**EF-hand calcium-binding domain-containing protein 4A (CRACR2B), Homo sapiens**

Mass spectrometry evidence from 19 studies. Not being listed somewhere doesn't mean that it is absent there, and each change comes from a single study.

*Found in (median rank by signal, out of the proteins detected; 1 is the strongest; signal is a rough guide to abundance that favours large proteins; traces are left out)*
exocrine pancreas  rank 3100 of 5800 (2 studies, 2900 to 3200)
LNCaP AI cells  rank 3400 of 6700 (1 study)
pancreas  rank 3200 of 5400 (2 studies, 2100 to 4300)
colon organoids  rank 4200 of 6800 (1 study)

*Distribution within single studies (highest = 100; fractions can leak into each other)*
large intestine cancer cell lines 100, pancreas cancer cell lines 63, urinary tract cancer cells 30, pleura cancer cell lines 23, down to thyroid cancer cells 18
SK-BR-3 cells 100, HCC70 cells 78, LCC2 cells 64, HCC1954 cells 54, down to HCC1569 cells 27
HCC1419 cells 100, BT-20 cells 21, T47D cells 18, MCF7 cells 15, down to SUM149PT cells 11

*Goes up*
10 nM R1881 vs ethanol vehicle [human LNCaP cells grown in charcoal-stripped serum medium]: 2x (n=3)
STARD7 shRNA knockdown vs control shRNA [human MCF7 breast cancer cells]: 1.6x (n=3)
long-term estrogen deprivation vs parental regular medium [human MCF7 breast cancer cells]: 2.1x (n=3)
castration-resistant LNCaP-AI vs hormone-naive LNCaP tumours [orthotopic tumours from human LNCaP prostate cancer cells grown in the prostate of male nude mice]: 5.9x (n=3)
acidic pH 6.4 vs pH 7.4, both in hypoxia [human SW1222 colorectal cancer cells]: 1.8x (n=3)

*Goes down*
squamous cell carcinoma vs adenocarcinoma [early-stage non-small cell lung cancer tumours]: 1.8x (n=32)
large cell carcinoma vs adenocarcinoma [early-stage non-small cell lung cancer tumours]: 1.4x (n=22)
large cell neuroendocrine carcinoma vs adenocarcinoma [early-stage non-small cell lung cancer tumours]: 1.6x (n=10)
JNJ-64619178 plus indisulam (96 h) vs DMSO [human PSN1 pancreatic cancer cells]: 3.5x (n=8)
10-fold excess cysteine vs complete medium (24 h) [human SKBR3 cells]: 3x (n=3)

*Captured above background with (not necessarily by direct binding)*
ARNTL pull-down vs IgG, enzalutamide-resistant 42D cells [RIME pull-downs from human 42D enzalutamide-resistant prostate cancer cells]: 12x (n=4)
ARNTL pull-down vs IgG, cells in FBS [RIME pull-downs from human LNCaP prostate cancer cells]: 25x (n=4)
ARNTL pull-down vs IgG, cells treated with enzalutamide for 48 h [RIME pull-downs from human LNCaP prostate cancer cells]: 20x (n=4)

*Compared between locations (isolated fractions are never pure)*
islets vs exocrine tissue, non-pregnant [Homo sapiens]: 5.3x lower (n=6)

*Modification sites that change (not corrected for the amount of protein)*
S174 phosphorylation (Q8N4Y2): 10% serum (10 min) vs untreated [human BT-474 cells]: 4.2x lower (n=4)
S174 phosphorylation (Q8N4Y2): 10% serum (10 min) vs untreated [human DLD-1 cells]: 2.7x lower (n=4)
S3 phosphorylation (Q8N4Y2): vvDD-IL2 vaccinia virus infection vs mock [human PANC-1 pancreatic carcinoma cells]: 1.4x higher (n=4)